**cct8.S – T-complex protein 1 subunit theta in Xenopus laevis**

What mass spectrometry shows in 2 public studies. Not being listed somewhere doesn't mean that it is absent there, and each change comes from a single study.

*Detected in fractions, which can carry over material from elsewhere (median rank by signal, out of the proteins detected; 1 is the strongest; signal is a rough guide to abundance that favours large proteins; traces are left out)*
- D11 blastomere, aspirated subcellular portion	#150 of 1200 (1 study)

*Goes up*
- dexamethasone (24 h) vs not induced [Xenopus laevis A6-MCI kidney epithelial cells (inducible Multicilin)]: 1.5-fold (n=3)
- dexamethasone (48 h) vs not induced [Xenopus laevis A6-MCI kidney epithelial cells (inducible Multicilin)]: 1.5-fold (n=3)